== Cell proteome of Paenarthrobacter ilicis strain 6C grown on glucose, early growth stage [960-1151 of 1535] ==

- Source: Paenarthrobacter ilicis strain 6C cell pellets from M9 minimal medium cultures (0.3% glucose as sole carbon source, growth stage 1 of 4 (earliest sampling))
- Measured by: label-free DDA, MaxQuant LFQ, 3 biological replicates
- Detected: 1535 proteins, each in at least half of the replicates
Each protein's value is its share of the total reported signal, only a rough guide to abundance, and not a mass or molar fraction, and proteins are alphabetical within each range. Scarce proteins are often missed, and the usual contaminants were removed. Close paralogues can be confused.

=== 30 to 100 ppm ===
- aztD – zinc metallochaperone AztD
- chromosome_prot_GMCHHGAN_000029_27[locus – penicillin-binding transpeptidase domain-containing protein
- chromosome_prot_GMCHHGAN_000033_31[locus – FhaA domain-containing protein
- chromosome_prot_GMCHHGAN_000041_38[locus – TetR/AcrR family transcriptional regulator
- chromosome_prot_GMCHHGAN_000067_64[locus – glycoside hydrolase family 2 protein
- chromosome_prot_GMCHHGAN_000068_65[locus – D-2-hydroxyacid dehydrogenase family protein
- chromosome_prot_GMCHHGAN_000091_88[locus – HAD family hydrolase
- chromosome_prot_GMCHHGAN_000104_101[locu – hypothetical protein
- chromosome_prot_GMCHHGAN_000120_117[locu – Rossmann-like and DUF2520 domain-containing protein
- chromosome_prot_GMCHHGAN_000127_121[locu – HhH-GPD-type base excision DNA repair protein
- chromosome_prot_GMCHHGAN_000147_138[locu – VOC family protein
- chromosome_prot_GMCHHGAN_000272_262[locu – Rho termination factor N-terminal domain-containing protein
- chromosome_prot_GMCHHGAN_000278_268[locu – fructose-specific PTS transporter subunit EIIC
- chromosome_prot_GMCHHGAN_000279_269[locu – 1-phosphofructokinase family hexose kinase
- chromosome_prot_GMCHHGAN_000282_272[locu – GAF and ANTAR domain-containing protein
- chromosome_prot_GMCHHGAN_000284_274[locu – DUF4287 domain-containing protein
- chromosome_prot_GMCHHGAN_000306_296[locu – EAL domain-containing protein
- chromosome_prot_GMCHHGAN_000330_320[locu – hypothetical protein
- chromosome_prot_GMCHHGAN_000333_323[locu – glycerophosphodiester phosphodiesterase
- chromosome_prot_GMCHHGAN_000364_354[locu – hypothetical protein
- chromosome_prot_GMCHHGAN_000400_387[locu – hypothetical protein
- chromosome_prot_GMCHHGAN_000440_427[locu – enoyl-CoA hydratase
- chromosome_prot_GMCHHGAN_000491_478[locu – SMP-30/gluconolactonase/LRE family protein
- chromosome_prot_GMCHHGAN_000549_536[locu – serine protease inhibitor
- chromosome_prot_GMCHHGAN_000577_562[locu – TetR/AcrR family transcriptional regulator
- chromosome_prot_GMCHHGAN_000596_581[locu – heme-degrading domain-containing protein
- chromosome_prot_GMCHHGAN_000622_607[locu – DUF6707 family protein
- chromosome_prot_GMCHHGAN_000625_610[locu – hypothetical protein
- chromosome_prot_GMCHHGAN_000627_612[locu – ABC transporter ATP-binding protein
- chromosome_prot_GMCHHGAN_000631_616[locu – SDR family NAD(P)-dependent oxidoreductase
- chromosome_prot_GMCHHGAN_000695_679[locu – FadR/GntR family transcriptional regulator
- chromosome_prot_GMCHHGAN_000710_691[locu – NAD(P)H-quinone oxidoreductase
- chromosome_prot_GMCHHGAN_000715_696[locu – hypothetical protein
- chromosome_prot_GMCHHGAN_000758_735[locu – amidohydrolase family protein
- chromosome_prot_GMCHHGAN_000770_747[locu – trehalose-6-phosphate synthase
- chromosome_prot_GMCHHGAN_000779_755[locu – helix-turn-helix domain-containing protein
- chromosome_prot_GMCHHGAN_000808_784[locu – flagellar protein FlgN
- chromosome_prot_GMCHHGAN_000858_834[locu – peptidoglycan bridge formation glycyltransferase FemA/FemB family protein
- chromosome_prot_GMCHHGAN_000912_887[locu – tautomerase family protein
- chromosome_prot_GMCHHGAN_000922_897[locu – substrate-binding domain-containing protein
- chromosome_prot_GMCHHGAN_000925_900[locu – Gfo/Idh/MocA family oxidoreductase
- chromosome_prot_GMCHHGAN_000931_906[locu – hypothetical protein
- chromosome_prot_GMCHHGAN_000939_914[locu – ABC transporter ATP-binding protein
- chromosome_prot_GMCHHGAN_000968_943[locu – nucleoside deaminase
- chromosome_prot_GMCHHGAN_001026_1001[loc – FAD-dependent oxidoreductase
- chromosome_prot_GMCHHGAN_001034_1009[loc – ROK family transcriptional regulator
- chromosome_prot_GMCHHGAN_001035_1010[loc – carbon-nitrogen hydrolase family protein
- chromosome_prot_GMCHHGAN_001040_1015[loc – flavin monoamine oxidase family protein
- chromosome_prot_GMCHHGAN_001044_1019[loc – gamma carbonic anhydrase family protein
- chromosome_prot_GMCHHGAN_001054_1029[loc – 2-5 RNA ligase family protein
- chromosome_prot_GMCHHGAN_001060_1035[loc – alpha/beta fold hydrolase
- chromosome_prot_GMCHHGAN_001074_1049[loc – cytidine deaminase
- chromosome_prot_GMCHHGAN_001083_1058[loc – exopolyphosphatase
- chromosome_prot_GMCHHGAN_001108_1082[loc – GNAT family N-acetyltransferase
- chromosome_prot_GMCHHGAN_001115_1089[loc – DUF4245 domain-containing protein
- chromosome_prot_GMCHHGAN_001159_1132[loc – cysteine desulfurase
- chromosome_prot_GMCHHGAN_001205_1178[loc – DUF885 domain-containing protein
- chromosome_prot_GMCHHGAN_001206_1179[loc – acyl-CoA carboxylase epsilon subunit
- chromosome_prot_GMCHHGAN_001209_1182[loc – biotin--
- chromosome_prot_GMCHHGAN_001211_1184[loc – adenylate/guanylate cyclase domain-containing protein
- chromosome_prot_GMCHHGAN_001221_1194[loc – hypothetical protein
- chromosome_prot_GMCHHGAN_001249_1222[loc – NAD(P)/FAD-dependent oxidoreductase
- chromosome_prot_GMCHHGAN_001260_1233[loc – homoserine O-acetyltransferase
- chromosome_prot_GMCHHGAN_001275_1248[loc – deoxyguanosinetriphosphate triphosphohydrolase
- chromosome_prot_GMCHHGAN_001284_1255[loc – phage holin family protein
- chromosome_prot_GMCHHGAN_001327_1297[loc – extracellular solute-binding protein
- chromosome_prot_GMCHHGAN_001394_1364[loc – SseB family protein
- chromosome_prot_GMCHHGAN_001437_1404[loc – NAD kinase
- chromosome_prot_GMCHHGAN_001455_1422[loc – prephenate dehydrogenase
- chromosome_prot_GMCHHGAN_001470_1436[loc – ROK family protein
- chromosome_prot_GMCHHGAN_001503_1469[loc – RluA family pseudouridine synthase
- chromosome_prot_GMCHHGAN_001555_1520[loc – hypothetical protein
- chromosome_prot_GMCHHGAN_001590_1555[loc – DinB family protein
- chromosome_prot_GMCHHGAN_001592_1557[loc – DNA topoisomerase (ATP-hydrolyzing) subunit A
- chromosome_prot_GMCHHGAN_001604_1569[loc – TrkA family potassium uptake protein
- chromosome_prot_GMCHHGAN_001607_1572[loc – class I SAM-dependent RNA methyltransferase
- chromosome_prot_GMCHHGAN_001613_1578[loc – aldo/keto reductase
- chromosome_prot_GMCHHGAN_001654_1612[loc – anthranilate synthase component I
- chromosome_prot_GMCHHGAN_001694_1651[loc – family 78 glycoside hydrolase catalytic domain
- chromosome_prot_GMCHHGAN_001771_1728[loc – dienelactone hydrolase family protein
- chromosome_prot_GMCHHGAN_001802_1759[loc – NAD(P)-dependent alcohol dehydrogenase
- chromosome_prot_GMCHHGAN_001881_1838[loc – ABC-F family ATP-binding cassette domain-containing protein
- chromosome_prot_GMCHHGAN_001898_1855[loc – alpha-E domain-containing protein
- chromosome_prot_GMCHHGAN_001931_1887[loc – PAC2 family protein
- chromosome_prot_GMCHHGAN_001963_1919[loc – VOC family protein
- chromosome_prot_GMCHHGAN_001964_1920[loc – VOC family protein
- chromosome_prot_GMCHHGAN_001979_1935[loc – quinone-dependent dihydroorotate dehydrogenase
- chromosome_prot_GMCHHGAN_002011_1967[loc – aldo/keto reductase
- chromosome_prot_GMCHHGAN_002039_1995[loc – DUF948 domain-containing protein
- chromosome_prot_GMCHHGAN_002074_2030[loc – thioesterase family protein
- chromosome_prot_GMCHHGAN_002084_2040[loc – DUF2004 domain-containing protein
- chromosome_prot_GMCHHGAN_002128_2080[loc – OsmC family protein
- chromosome_prot_GMCHHGAN_002146_2096[loc – glyceraldehyde-3-phosphate dehydrogenase
- chromosome_prot_GMCHHGAN_002190_2138[loc – amidohydrolase family protein
- chromosome_prot_GMCHHGAN_002216_2164[loc – D-alanine--D-alanine ligase family protein
- chromosome_prot_GMCHHGAN_002217_2165[loc – NAD(P)H-dependent glycerol-3-phosphate dehydrogenase
- chromosome_prot_GMCHHGAN_002222_2170[loc – IclR family transcriptional regulator
- chromosome_prot_GMCHHGAN_002228_2174[loc – HAD family hydrolase
- chromosome_prot_GMCHHGAN_002263_2206[loc – fumarylacetoacetate hydrolase family protein
- chromosome_prot_GMCHHGAN_002288_2231[loc – ADP-ribosylglycohydrolase family protein
- chromosome_prot_GMCHHGAN_002297_2240[loc – MBL fold metallo-hydrolase
- chromosome_prot_GMCHHGAN_002364_2306[loc – metal ABC transporter ATP-binding protein
- chromosome_prot_GMCHHGAN_002374_2316[loc – ribosome small subunit-dependent GTPase A
- chromosome_prot_GMCHHGAN_002380_2322[loc – hypothetical protein
- chromosome_prot_GMCHHGAN_002401_2342[loc – DUF6541 family protein
- chromosome_prot_GMCHHGAN_002402_2343[loc – ABC transporter ATP-binding protein
- chromosome_prot_GMCHHGAN_002430_2371[loc – AAA family ATPase
- chromosome_prot_GMCHHGAN_002446_2387[loc – tRNA (cytidine(34)-2-O)-methyltransferase
- chromosome_prot_GMCHHGAN_002466_2405[loc – macrolide 2-phosphotransferase
- chromosome_prot_GMCHHGAN_002553_2492[loc – ABC transporter permease
- chromosome_prot_GMCHHGAN_002579_2518[loc – N-acetylglucosamine kinase
- chromosome_prot_GMCHHGAN_002580_2519[loc – nitronate monooxygenase
- chromosome_prot_GMCHHGAN_002601_2539[loc – 5-formyltetrahydrofolate cyclo-ligase
- chromosome_prot_GMCHHGAN_002696_2634[loc – GNAT family N-acetyltransferase
- chromosome_prot_GMCHHGAN_002718_2655[loc – winged-helix domain-containing protein
- chromosome_prot_GMCHHGAN_002721_2658[loc – RNA degradosome polyphosphate kinase
- chromosome_prot_GMCHHGAN_002742_2679[loc – aldo/keto reductase family oxidoreductase
- chromosome_prot_GMCHHGAN_002746_2683[loc – ABC transporter substrate-binding protein
- chromosome_prot_GMCHHGAN_002774_2708[loc – acyl-CoA dehydrogenase family protein
- chromosome_prot_GMCHHGAN_002783_2717[loc – cystathionine beta-synthase
- chromosome_prot_GMCHHGAN_002794_2728[loc – hypothetical protein
- chromosome_prot_GMCHHGAN_002826_2759[loc – ABC transporter ATP-binding protein
- chromosome_prot_GMCHHGAN_002951_2884[loc – helix-turn-helix domain-containing protein
- chromosome_prot_GMCHHGAN_002971_2904[loc – 5-dehydro-4-deoxyglucarate dehydratase
- chromosome_prot_GMCHHGAN_002981_2914[loc – TrkA family potassium uptake protein
- chromosome_prot_GMCHHGAN_002983_2916[loc – sugar phosphate isomerase/epimerase family protein
- chromosome_prot_GMCHHGAN_003002_2935[loc – CoA pyrophosphatase
- chromosome_prot_GMCHHGAN_003038_2970[loc – GNAT family N-acetyltransferase
- chromosome_prot_GMCHHGAN_003053_2985[loc – bifunctional allantoicase/(S)-ureidoglycine aminohydrolase
- chromosome_prot_GMCHHGAN_003086_3018[loc – amidohydrolase family protein
- chromosome_prot_GMCHHGAN_003176_3108[loc – HutD family protein
- chromosome_prot_GMCHHGAN_003284_3216[loc – UDP-N-acetylglucosamine 1-carboxyvinyltransferase
- chromosome_prot_GMCHHGAN_003286_3218[loc – hypothetical protein
- chromosome_prot_GMCHHGAN_003316_3247[loc – Gfo/Idh/MocA family oxidoreductase
- chromosome_prot_GMCHHGAN_003333_3264[loc – bifunctional aldolase/short-chain dehydrogenase
- chromosome_prot_GMCHHGAN_003379_3304[loc – MarR family transcriptional regulator
- chromosome_prot_GMCHHGAN_003396_3321[loc – aldo/keto reductase
- chromosome_prot_GMCHHGAN_003427_3352[loc – IclR family transcriptional regulator
- chromosome_prot_GMCHHGAN_003430_3355[loc – GntR family transcriptional regulator
- chromosome_prot_GMCHHGAN_003487_3412[loc – PLP-dependent aminotransferase family protein
- chromosome_prot_GMCHHGAN_003520_3445[loc – hypothetical protein
- chromosome_prot_GMCHHGAN_003539_3464[loc – histidine phosphatase family protein
- chromosome_prot_GMCHHGAN_003601_3526[loc – lyase family protein
- chromosome_prot_GMCHHGAN_003634_3559[loc – DUF2277 domain-containing protein
- chromosome_prot_GMCHHGAN_003671_3596[loc – GntR family transcriptional regulator
- chromosome_prot_GMCHHGAN_003693_3618[loc – CaiB/BaiF CoA transferase family protein
- chromosome_prot_GMCHHGAN_003698_3623[loc – diacylglycerol kinase family protein
- chromosome_prot_GMCHHGAN_003715_3639[loc – cyclase family protein
- clpX – ATP-dependent Clp protease ATP-binding subunit ClpX
- cmk – (d)CMP kinase
- coaBC – bifunctional phosphopantothenoylcysteine decarboxylase/phosphopantothenate--cysteine ligase CoaBC
- dop – depupylase/deamidase Dop
- dxr – 1-deoxy-D-xylulose-5-phosphate reductoisomerase
- dxs – 1-deoxy-D-xylulose-5-phosphate synthase
- era
- galK – galactokinase
- hflX
- hpaD – 3,4-dihydroxyphenylacetate 2,3-dioxygenase
- hpaE – 5-carboxymethyl-2-hydroxymuconate semialdehyde dehydrogenase
- hutH – histidine ammonia-lyase
- lepA – translation elongation factor 4
- lexA – transcriptional repressor LexA
- manD – D-mannonate dehydratase ManD
- map – type I methionyl aminopeptidase
- mnmA – tRNA 2-thiouridine(34) synthase MnmA
- moaC – cyclic pyranopterin monophosphate synthase MoaC
- mraZ – division/cell wall cluster transcriptional repressor MraZ
- mshD – mycothiol synthase
- murF – UDP-N-acetylmuramoyl-tripeptide--D-alanyl-D-alanine ligase
- nadD – nicotinate-nucleotide adenylyltransferase
- nucS – endonuclease NucS
- nudC – NAD(+) diphosphatase
- pknB – Stk1 family PASTA domain-containing Ser/Thr kinase
- polA – DNA polymerase I
- pPANIL_6C_prot_GMCHHGAN_003804_3728[locu – Nramp family divalent metal transporter
- pPANIL_6C_prot_GMCHHGAN_003807_3731[locu – DUF305 domain-containing protein
- pPANIL_6C_prot_GMCHHGAN_003873_3797[locu – MinD/ParA family protein
- proB – glutamate 5-kinase
- purU – formyltetrahydrofolate deformylase
- ribD – bifunctional diaminohydroxyphosphoribosylaminopyrimidine deaminase/5-amino-6-(5-phosphoribosylamino)uracil reductase RibD
- rraA – ribonuclease E activity regulator RraA
- rsmD – 16S rRNA (guanine(966)-N(2))-methyltransferase RsmD
- rsmI – 16S rRNA (cytidine(1402)-2-O)-methyltransferase
- secF – protein translocase subunit SecF
- secY – preprotein translocase subunit SecY
- sigK – ECF RNA polymerase sigma factor SigK
- tmk – dTMP kinase
- tsaB – tRNA (adenosine(37)-N6)-threonylcarbamoyltransferase complex dimerization subunit type 1 TsaB
- tsaD – tRNA (adenosine(37)-N6)-threonylcarbamoyltransferase complex transferase subunit TsaD
- ureG – urease accessory protein UreG
- whiA – DNA-binding protein WhiA
- yidC – membrane protein insertase YidC